**FQR1 NAD(P)H dehydrogenase (quinone) FQR1, Arabidopsis thaliana**

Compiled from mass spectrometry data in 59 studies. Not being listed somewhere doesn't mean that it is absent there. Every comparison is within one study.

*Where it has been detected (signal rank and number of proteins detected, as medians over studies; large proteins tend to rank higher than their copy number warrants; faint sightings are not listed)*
- root | #340 of 4800 (7 studies, 46 to 1300)
- whole plant | #530 of 4600 (5 studies, 260 to 1200)
- cell suspension culture | #570 of 4800 (1 study)
- seedling (Arabidopsis thaliana with Actinacidiphila cocklensis) | #610 of 2400 (1 study)
- seedling | #790 of 3800 (17 studies, middle half 640 to 900)
- leaf epidermis | #810 of 3700 (1 study)
- shoot | #880 of 4100 (6 studies, 180 to 2800)
- seedling (Arabidopsis thaliana with Actinacidiphila bryophytorum) | #680 of 2400 (1 study)
- cultured cells | #840 of 3500 (3 studies, 430 to 970)
- leaf epidermis (Arabidopsis thaliana with Fusarium graminearum) | #860 of 3600 (1 study)
- leaf | #780 of 2800 (11 studies, middle half 460 to 1100)
- seed | #1100 of 4600 (2 studies, 780 to 1400)
- embryo | #810 of 1900 (1 study)
- leaf trichomes | #610 of 940 (1 study)
- dry seed | #1100 of 2800 (1 study)
- rosette | #1300 of 3800 (3 studies, 940 to 1400)

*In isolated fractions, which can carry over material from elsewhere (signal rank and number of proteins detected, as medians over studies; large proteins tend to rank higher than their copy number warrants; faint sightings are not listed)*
- root, plasma membrane | #170 of 4800 (1 study)
- hypocotyl, cytosol | #250 of 2900 (1 study)
- cultured cells, clathrin-coated vesicles | #270 of 3400 (1 study)
- cell suspension culture, soluble fraction | #380 of 6000 (1 study)
- leaf, membranes | #360 of 2600 (1 study)
- leaf, ammonium sulfate fraction | #270 of 1300 (1 study)

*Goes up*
- leaves of 28-day-old Arabidopsis thaliana plants; pNHP1 line vs wild type: 2-fold (n=3)
- leaves of 28-day-old Arabidopsis thaliana plants; pNHP2 line vs wild type: 2.2-fold (n=3)
- rosettes of Arabidopsis thaliana Col-0 plants grown in 12 h light/12 h dark; 60 min twilight vs 0 min twilight in wild type: 1.5-fold (n=4)
- rosettes of Arabidopsis thaliana Col-0 plants grown in 12 h light/12 h dark; 90 min twilight vs 0 min twilight in wild type: 1.7-fold (n=4)
- seeds of Arabidopsis thaliana Col-0; 48 h vs 26 h after imbibition: 2.6-fold (n=3)
- seeds of Arabidopsis thaliana Col-0; 72 h vs 48 h after imbibition: 2.2-fold (n=3)
- Arabidopsis thaliana Col-0 plants; carbon starvation vs control with carbon: 1.6-fold (n=4)
- Arabidopsis thaliana plants; carbon starvation vs control with carbon, in atg5 knockout: 1.7-fold (n=4)
- Arabidopsis thaliana plants; carbon starvation vs control with carbon, in atg7 knockout: 1.6-fold (n=4)
- Arabidopsis thaliana plants; carbon starvation vs control with carbon, in atg8 nine-gene mutant: 1.7-fold (n=4)

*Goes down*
- leaves of hydroponically grown Arabidopsis thaliana plants carrying dexamethasone-inducible HvCKX2 (DEX:CKX); cold (5 °C, 7 days) at low light vs 20 °C at standard light, both with dexamethasone: 2.4-fold
- leaves of hydroponically grown Arabidopsis thaliana plants carrying dexamethasone-inducible Agrobacterium ipt (DEX:IPT); cold (5 °C, 7 days) at low light vs 20 °C at standard light, both with dexamethasone: 2.2-fold
- seeds of Arabidopsis thaliana accession Cvi-0; imbibed (48 h) vs after-ripened seeds, monosomal fraction: 2.5-fold (n=3)
- seeds of Arabidopsis thaliana accession Cvi-0 vs seeds of Arabidopsis thaliana accession Col-0; Cvi-0 vs Col-0, imbibed seeds, monosomal fraction: 4.7-fold (n=3)
- seeds of Arabidopsis thaliana accession Cvi-0 vs seeds of Arabidopsis thaliana accession Col-0; Cvi-0 vs Col-0, imbibed seeds, polysomal fraction: 2.7-fold (n=3)
- rof1 rof2 double mutant Arabidopsis thaliana seedlings vs wild-type Arabidopsis thaliana seedlings; rof1 rof2 double mutant vs wild type, both at 22 °C: 1.6-fold (n=3)